HCF107 (Protein high chlorophyll fluorescent 107), Arabidopsis thaliana [Q8RWG2]

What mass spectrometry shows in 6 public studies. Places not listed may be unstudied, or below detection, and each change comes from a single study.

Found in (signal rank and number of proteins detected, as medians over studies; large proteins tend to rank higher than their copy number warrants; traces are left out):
- shoot	#3400 of 5200 (2 studies, 3100 to 3700)
- whole plant	#6400 of 10000 (1 study)

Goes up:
- Arabidopsis thaliana Col-0 plants; carbon starvation vs control with carbon: 1.7x (n=4)

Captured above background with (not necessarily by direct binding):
- oligo(dT) RNA interactome capture pull-downs from leaves of mature Arabidopsis thaliana Col-0 plants; UV crosslinked vs non-crosslinked oligo(dT) capture: 3.2x (n=4)
- shoots of 3-week-old Arabidopsis thaliana seedlings; 5PCP-InsP5 bead pull-down vs control beads: quantified only in InsP7 analog beads (n=2)